== Akkermansia muciniphila Amuc_1032 – beta-N-acetylhexosaminidase [B2UQX3] ==

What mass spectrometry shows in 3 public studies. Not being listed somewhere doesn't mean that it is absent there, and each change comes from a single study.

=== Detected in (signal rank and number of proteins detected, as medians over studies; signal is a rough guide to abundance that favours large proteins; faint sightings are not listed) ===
cultured cells	no. 460 of 1100 (2 studies, 420 to 490)
feces (Mus musculus with Bacteroides caecimuris with Akkermansia muciniphila)	no. 1900 of 3900 (1 study)

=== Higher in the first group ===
feces of gnotobiotic mice colonized with Bacteroides caecimuris; added Akkermansia muciniphila vs Bacteroides caecimuris alone, in control mice: quantified only in wild type, +Akkermansia (n=6)